== CYB5B (Cytochrome b5 type B) in Chlorocebus sabaeus ==

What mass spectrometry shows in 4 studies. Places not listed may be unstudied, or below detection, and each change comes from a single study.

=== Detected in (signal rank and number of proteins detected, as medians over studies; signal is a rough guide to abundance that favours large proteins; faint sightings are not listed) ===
* COS-7 cells; #470 of 7900 (1 study)
* Vero E6 cells (Chlorocebus sabaeus with Severe acute respiratory syndrome coronavirus 2); #1300 of 4400 (3 studies, 850 to 3900)
* Vero E6 cells; #2400 of 5100 (2 studies, 640 to 4100)